## Effect of BAP1 overexpression on the proteome of human trophoblast stem cells

BAP1 was overexpressed in human trophoblast stem cells (line BTS11), which are kept undifferentiated in a medium containing EGF, a WNT activator and TGF-beta inhibitors. BAP1 is a nuclear deubiquitinase that, with ASXL cofactors, removes monoubiquitin from histone H2A lysine 119 and so counteracts Polycomb repression; its level is raised in placentas from early-onset preeclampsia.

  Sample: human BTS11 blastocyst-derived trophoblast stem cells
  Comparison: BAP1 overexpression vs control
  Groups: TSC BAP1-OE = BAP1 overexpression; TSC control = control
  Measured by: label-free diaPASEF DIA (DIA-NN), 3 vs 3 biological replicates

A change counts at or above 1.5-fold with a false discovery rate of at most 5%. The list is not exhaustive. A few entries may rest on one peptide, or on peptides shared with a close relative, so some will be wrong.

Of 5393 proteins compared, 1 was higher and 1 lower in “TSC BAP1-OE” than in “TSC control”.

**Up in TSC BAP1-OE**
  IL18 [1.9-fold, 3/3 agree]

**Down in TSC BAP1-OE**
  MTHFD1 [2.1-fold, 3/3 agree]

Very little of the proteome shifted in undifferentiated cells. Interleukin-18, a pro-inflammatory cytokine, was higher with BAP1 overexpression, while the folate-cycle enzyme MTHFD1 was lower.